**[Pyruvate dehydrogenase [acetyl-transferring]]-phosphatase 1, mitochondrial (PDP1) in Homo sapiens [Q9P0J1] (entries 1 to 238 of 716)**

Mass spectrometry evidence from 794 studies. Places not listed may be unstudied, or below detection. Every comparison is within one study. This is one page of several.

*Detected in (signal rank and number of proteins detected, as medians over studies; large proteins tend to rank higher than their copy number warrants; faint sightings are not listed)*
  skin tumor: no. 800 of 6500 (1 study)
  occipital artery: no. 650 of 4200 (1 study)
  temporal artery: no. 720 of 4200 (1 study)
  glioblastoma stem cells: no. 620 of 2900 (2 studies, 530 to 720)
  HCT116 cells: no. 860 of 5300 (33 studies, middle half 650 to 1100)
  glioblastoma primary cells: no. 670 of 3200 (1 study)
  heart left ventricle: no. 780 of 4300 (4 studies, 510 to 940)
  DKFZ-BT40 cells: no. 970 of 5600 (1 study)
  SU.86.86 cells: no. 1200 of 7900 (1 study)
  right atrium: no. 990 of 5200 (2 studies, 910 to 1100)
  colon cancer cells: no. 1100 of 6100 (1 study)
  iPSC-derived endothelial cells: no. 1200 of 6700 (1 study)
  cultured adipocytes: no. 1100 of 6000 (1 study)
  EGI-1 cells: no. 1100 of 5800 (1 study)
  internal thoracic artery endothelial cells: no. 800 of 3000 (1 study)
  SCaBER cells: no. 1100 of 5400 (1 study)
  cardiac organoids: no. 1100 of 5200 (2 studies, 360 to 1800)
  HCC1937 cells: no. 970 of 4100 (1 study)
  SK-MEL-147 cells: no. 1400 of 8000 (1 study)
  interventricular septum: no. 1200 of 5400 (1 study)
  PEO1 cells: no. 1300 of 6300 (1 study)
  BT40 cells: no. 1100 of 4600 (1 study)
  K029A cells: no. 1300 of 6300 (1 study)
  MelJuSo cells: no. 1200 of 5000 (2 studies, 1100 to 1300)
  left atrial appendage: no. 790 of 2200 (1 study)
  glioma stem cells: no. 1400 of 7000 (3 studies, 1200 to 1800)
  valve interstitial cells: no. 1500 of 7600 (1 study)
  midbrain organoids: no. 1400 of 6300 (1 study)
  U-87 MG cells: no. 1500 of 7400 (3 studies, 1200 to 1500)
  left ventricle: no. 1200 of 5000 (5 studies, 780 to 1300)
  carotid artery: no. 820 of 2200 (1 study)
  bladder cancer cell lines: no. 1200 of 4900 (1 study)
  left atrium: no. 1300 of 5300 (1 study)
  soleus muscle: no. 1200 of 4700 (2 studies, 1100 to 1300)
  LPS141 cells: no. 1600 of 8200 (1 study)
  SK-MEL-2 cells: no. 1600 of 8000 (1 study)
  endothelial cells: no. 1200 of 4300 (1 study)
  naive T cells: no. 1300 of 5400 (1 study)
  DKFZ-BT66 cells: no. 1400 of 5700 (1 study)
  astrocytes (Homo sapiens with Human immunodeficiency virus 1 with Severe acute respiratory syndrome coronavirus 2): no. 1400 of 5600 (1 study)
  Panc 10.05 cells: no. 1400 of 5500 (1 study)
  H441 cells: no. 1600 of 7600 (3 studies, 790 to 2400)
  1321N1 cells: no. 2000 of 11000 (1 study)
  A431 cells: no. 1700 of 8000 (2 studies, 1500 to 1900)
  LS1034 cells: no. 1700 of 7900 (1 study)
  memory T cells: no. 1500 of 5500 (1 study)
  astrocytes: no. 1500 of 5600 (1 study)
  NCI-H1975 cells: no. 1500 of 5500 (2 studies, 1400 to 1600)
  proximal tubular epithelial cells: no. 1600 of 6400 (1 study)
  synovial membrane: no. 1700 of 7000 (1 study)
  low-grade serous ovarian cancer cells: no. 1200 of 3400 (1 study)
  right atrial appendage: no. 1300 of 3900 (1 study)
  NCI-H660 cells: no. 2000 of 9500 (1 study)
  iPSC-derived astrocytes: no. 1700 of 6800 (4 studies, 1000 to 3000)
  astrocytes (Homo sapiens with Severe acute respiratory syndrome coronavirus 2): no. 1500 of 5600 (1 study)
  placenta barrier model: no. 1700 of 7000 (1 study)
  adrenal gland: no. 1700 of 6300 (3 studies, 1600 to 2100)
  SNU-C5 cells (Homo sapiens with Escherichia coli): no. 2000 of 9100 (1 study)
  CD4+CCR6+ T cells: no. 1500 of 5000 (1 study)
  bone marrow plasma cells: no. 1500 of 4900 (2 studies, 1200 to 1800)
  SF188 cells: no. 1100 of 2800 (1 study)
  chronic lymphocytic leukemia cells: no. 1300 of 3800 (3 studies, 600 to 1700)
  SW480 cells: no. 1800 of 6700 (8 studies, middle half 1600 to 1900)
  left ventricle myocardium: no. 1100 of 2700 (2 studies, 850 to 1400)
  ReN-derived astrocytes: no. 1000 of 2300 (1 study)
  gastric tumor tissue: no. 840 of 1500 (1 study)
  low-grade serous ovarian carcinoma cell lines: no. 1600 of 5500 (1 study)
  iPSC-derived astrocytes (Homo sapiens with JC polyomavirus): no. 1900 of 7600 (1 study)
  muscle-tendon tissue: no. 1200 of 3000 (1 study)
  NCI-H838 cells: no. 1200 of 3100 (1 study)
  induced hepatocytes: no. 1700 of 5900 (1 study)
  kidney: no. 1400 of 3900 (5 studies, 1300 to 3400)
  SW1990 cells: no. 1900 of 7000 (1 study)
  brain: no. 1600 of 5100 (3 studies, 1300 to 2800)
  regulatory T cells: no. 1200 of 3100 (1 study)
  pleura: no. 1700 of 5500 (1 study)
  BxPC-3 cells: no. 1300 of 3400 (2 studies)
  iPSC-derived cardioids: no. 1500 of 4600 (1 study)
  prostate cancer organoids: no. 1900 of 7100 (1 study)
  QH cells: no. 1400 of 3500 (1 study)
  N/TERT-1 keratinocytes: no. 1900 of 6900 (1 study)
  KM12SM cells: no. 1900 of 6700 (1 study)
  KYSE-270 cells: no. 2100 of 8300 (1 study)
  SNU-C5 cells: no. 2100 of 8000 (1 study)
  RD cells: no. 2100 of 7700 (2 studies, 1200 to 2900)
  kidney cortex: no. 1800 of 6200 (1 study)
  Hs 766T cells: no. 1200 of 2400 (2 studies, 890 to 1400)
  LS180 cells: no. 2500 of 11000 (1 study)
  bile duct: no. 1600 of 4600 (1 study)
  LGG275 astrocytoma cells: no. 1700 of 5300 (1 study)
  heart: no. 1500 of 4200 (3 studies, 1300 to 2200)
  diffuse intrinsic pontine glioma cells: no. 1400 of 3300 (1 study)
  induced neurons: no. 2100 of 7600 (3 studies, 1700 to 3200)
  U251 cells: no. 1800 of 5400 (3 studies, 1400 to 2200)
  MDA-MB-435 cells: no. 1100 of 2000 (1 study)
  myocardium: no. 1300 of 2800 (1 study)
  endothelial colony forming cells: no. 2200 of 8300 (1 study)
  mammary epithelial and breast cancer cell lines: no. 1600 of 4300 (1 study)
  Hep3B2.1-7 cells: no. 1900 of 6600 (1 study)
  PL45 cells: no. 1200 of 2500 (1 study)
  Ewing sarcoma cells: no. 2100 of 7300 (1 study)
  BLM cells: no. 2100 of 7700 (1 study)
  SNU-387 cells: no. 1900 of 6300 (2 studies, 1400 to 2400)
  ECRF24 cells: no. 1400 of 3300 (1 study)
  fibroblasts (Homo sapiens with Human betaherpesvirus 5): no. 2000 of 6900 (1 study)
  RH36 cells: no. 1600 of 4300 (1 study)
  MD55A3 cells: no. 2200 of 7700 (1 study)
  GAMG cells: no. 2100 of 7000 (2 studies, 1700 to 2500)
  PSN1 cells: no. 2400 of 8900 (1 study)
  HFFF2 cells (Homo sapiens with Human betaherpesvirus 5): no. 2100 of 6800 (1 study)
  H4 cells: no. 1800 of 5100 (1 study)
  iPSC-derived microglia: no. 2000 of 6500 (3 studies, 1600 to 2300)
  92-1 cells: no. 1400 of 2900 (1 study)
  CD3+ T cells: no. 1400 of 3100 (1 study)
  Capan-2 cells: no. 1800 of 4900 (1 study)
  patient-derived glioblastoma cells: no. 1600 of 4100 (1 study)
  conventional CD4+ T cells: no. 1400 of 3000 (1 study)
  urothelial tumor cells: no. 1600 of 3700 (1 study)
  A375 cells: no. 2000 of 5900 (12 studies, middle half 1600 to 2500)
  urothelial tumoroids: no. 1600 of 3800 (1 study)
  HFFF2 cells: no. 2100 of 6700 (1 study)
  peripheral blood AML blasts: no. 1900 of 5500 (1 study)
  medulloblastoma tumor: no. 2400 of 8300 (1 study)
  U2OS cells: no. 2100 of 6600 (13 studies, middle half 1900 to 3200)
  pancreatic cancer cells: no. 2200 of 7000 (2 studies, 2200 to 2300)
  sensorimotor cortex: no. 1500 of 3200 (1 study)
  glioblastoma cells: no. 2200 of 6800 (4 studies, 1300 to 4000)
  SK-MEL-28 cells: no. 2800 of 11000 (1 study)
  Hs 578T cells: no. 2000 of 5600 (2 studies, 1300 to 2800)
  oocytes: no. 1200 of 1900 (1 study)
  pericytes: no. 2200 of 6500 (1 study)
  umbilical vein endothelial cells: no. 2000 of 5600 (4 studies, 1400 to 3400)
  skeletal muscle: no. 1500 of 3100 (8 studies, middle half 1200 to 1800)
  HT-1080 cells: no. 2200 of 6600 (4 studies, 1800 to 2400)
  H1299 cells: no. 2400 of 7300 (3 studies, 1300 to 2400)
  NCI-H2030 cells: no. 2200 of 6500 (2 studies, 1400 to 3000)
  NCI-H292 cells: no. 1200 of 2000 (1 study)
  SNU-423 cells: no. 2300 of 6600 (1 study)
  paraganglioma: no. 1600 of 3500 (1 study)
  nasal mucosa: no. 1800 of 4000 (1 study)
  Caki-1 cells: no. 1600 of 3400 (1 study)
  Patu-T cells: no. 1500 of 2800 (1 study)
  NB1 cells: no. 2600 of 8300 (2 studies, 1900 to 3300)
  PNT1A cells: no. 2100 of 5300 (1 study)
  middle temporal gyrus: no. 1600 of 3200 (1 study)
  HFF-1 cells (Homo sapiens with Human betaherpesvirus 5): no. 2000 of 5100 (1 study)
  BT-549 cells: no. 2400 of 7000 (3 studies, 1000 to 3000)
  WM239A cells: no. 2400 of 7200 (1 study)
  skeletal muscle fibers: no. 1300 of 2200 (3 studies, 1200 to 1400)
  OECM-1 cells: no. 2400 of 6700 (1 study)
  kidney tubulointerstitium: no. 2400 of 6800 (1 study)
  bronchial epithelial cells (Homo sapiens with Severe acute respiratory syndrome coronavirus 2): no. 2200 of 5400 (1 study)
  OVCAR-8 cells: no. 2300 of 6300 (2 studies, 1200 to 3500)
  JHOC-5 cells: no. 2400 of 6900 (2 studies, 1500 to 3400)
  KURAMOCHI cells: no. 2100 of 5100 (1 study)
  blood outgrowth endothelial cells: no. 2700 of 8300 (1 study)
  UPMD2 cells: no. 1700 of 3200 (1 study)
  BT-20 cells: no. 2300 of 6000 (2 studies, 2000 to 2600)
  prefrontal cortex: no. 2700 of 8500 (1 study)
  OVCAR-3 cells: no. 2800 of 8700 (2 studies, 1800 to 3700)
  OE33 cells: no. 2000 of 4600 (2 studies)
  iPSC-derived macrophages: no. 2500 of 7200 (2 studies)
  ARPE-19 cells: no. 2400 of 6600 (2 studies)
  iPSC-derived cortical neurons: no. 2000 of 4600 (1 study)
  SUP-T1 cells: no. 1600 of 2700 (2 studies, 1500 to 1600)
  germinal vesicle oocytes: no. 2300 of 6000 (1 study)
  kidney tubules: no. 2100 of 5000 (1 study)
  HSMM-C3 cells: no. 1900 of 4100 (1 study)
  peripheral blood leukemia cells: no. 2300 of 5600 (3 studies, 2100 to 2300)
  HepaRG cells: no. 1400 of 2300 (2 studies, 1400 to 1500)
  EA.hy926 cells: no. 2700 of 7900 (2 studies, 1500 to 3800)
  bronchial epithelial cells (Homo sapiens with Severe acute respiratory syndrome-related coronavirus): no. 2200 of 5400 (1 study)
  fibroblasts: no. 2600 of 7300 (3 studies, 1800 to 4600)
  patient-derived tumoroids: no. 2500 of 6600 (1 study)
  synovial fibroblasts: no. 2300 of 6000 (1 study)
  MDA-MB-231 cells: no. 2300 of 5800 (20 studies, middle half 1900 to 2800)
  dermal lymphatic endothelial cells: no. 2100 of 4600 (1 study)
  trigeminal ganglion: no. 1400 of 2300 (1 study)
  right ventricle myocardium: no. 1600 of 2600 (1 study)
  cancer-associated fibroblasts: no. 2500 of 6700 (2 studies, 1600 to 3400)
  HUVEC: no. 2500 of 6500 (5 studies, 1200 to 4000)
  head and neck squamous cell carcinoma tumor: no. 2900 of 9200 (1 study)
  KGN cells: no. 2100 of 4600 (2 studies, 1500 to 2600)
  monocyte-derived macrophages: no. 2200 of 5000 (6 studies, 800 to 2500)
  organotypic epidermis: no. 2500 of 6700 (1 study)
  granulosa cells: no. 2100 of 4600 (1 study)
  bone marrow mesenchymal stromal cells: no. 2100 of 4800 (2 studies, 1800 to 2500)
  EBC-1 cells: no. 2200 of 5000 (2 studies, 2000 to 2400)
  2-cell embryo: no. 2400 of 6100 (1 study)
  T24 cells: no. 2500 of 6400 (2 studies, 1700 to 3200)
  hTERT RPE-1 cells: no. 2700 of 7800 (2 studies, 2400 to 3100)
  exocrine pancreas parenchyma: no. 2400 of 5900 (1 study)
  ME-1 cells: no. 2400 of 5800 (1 study)
  RCC4 cells: no. 2500 of 6300 (1 study)
  Ramos cells: no. 2500 of 6600 (3 studies, 2500 to 2900)
  peripheral blood leukocytes: no. 2000 of 4100 (1 study)
  TT cells: no. 2800 of 8100 (1 study)
  pancreas: no. 2500 of 6200 (3 studies, 2000 to 3000)
  A431/CCKBR cells: no. 1900 of 3500 (1 study)
  platelets: no. 1900 of 3500 (3 studies, 1800 to 1900)
  MDA-MB-468 cells: no. 3000 of 8800 (2 studies, 2900 to 3000)
  cerebral cortex: no. 2400 of 5500 (4 studies, 2000 to 3000)
  C-28/I2 cells: no. 2000 of 3800 (1 study)
  ovarian tumor: no. 2700 of 7300 (3 studies, 2300 to 2800)
  AML cells: no. 2500 of 6000 (3 studies, 1900 to 2600)
  mesangial cells: no. 2600 of 6800 (1 study)
  iPSC-derived neurons: no. 2600 of 6900 (5 studies, 1600 to 5500)
  HPAF-II cells: no. 2200 of 4900 (1 study)
  VM-Cub-1 cells: no. 1600 of 2400 (1 study)
  craniopharyngioma: no. 1900 of 3600 (1 study)
  CuFi-5 cells: no. 1900 of 3700 (1 study)
  PC-3 cells: no. 2600 of 6600 (8 studies, middle half 2000 to 3100)
  dermal microvascular endothelial cells: no. 2600 of 6700 (2 studies, 2500 to 2800)
  peripheral blood mononuclear cells: no. 2500 of 6100 (4 studies, 890 to 2900)
  cultured cancer cells: no. 3000 of 8300 (1 study)
  cerebral organoids: no. 2700 of 6800 (5 studies, 2400 to 3600)
  epidermal keratinocytes: no. 1900 of 3400 (2 studies, 1200 to 2500)
  pericytes (Homo sapiens with Severe acute respiratory syndrome coronavirus 2): no. 2600 of 6500 (1 study)
  pericytes (Homo sapiens with Human immunodeficiency virus 1 with Severe acute respiratory syndrome coronavirus 2): no. 2600 of 6500 (1 study)
  adrenal medulla: no. 1600 of 2400 (1 study)
  liver endothelial cells: no. 3000 of 8400 (1 study)
  D283 Med cells: no. 3200 of 9600 (1 study)
  SaOS-2 cells: no. 2400 of 5400 (2 studies, 1900 to 3000)
  LX-2 cells: no. 2800 of 7300 (2 studies, 2100 to 3500)
  cardiac microtissues: no. 1700 of 2800 (1 study)
  RKO cells: no. 2700 of 6500 (6 studies, 1300 to 3200)
  AsPC-1 cells: no. 2700 of 6700 (1 study)
  pelvis bone marrow: no. 2400 of 5500 (1 study)
  iPSC-derived dopaminergic neurons: no. 3100 of 8800 (1 study)
  lung tumor: no. 2300 of 4700 (3 studies, 1900 to 2700)
  brain organoids (Homo sapiens with Oropouche virus): no. 2400 of 5200 (1 study)
  HK-2 cells: no. 2300 of 4600 (2 studies, 1600 to 3000)
  SK-N-BE(2) cells (Homo sapiens with Human alphaherpesvirus 3): no. 2500 of 5600 (1 study)
  H1792 cells: no. 1800 of 2900 (1 study)
  ERα-CALUX cells: no. 2300 of 4700 (1 study)
  SK-MEL-239 cells: no. 2300 of 4700 (1 study)
  AC16 cells (Homo sapiens with Severe acute respiratory syndrome coronavirus 2): no. 2200 of 4400 (1 study)
  ES-2 cells: no. 2400 of 4800 (1 study)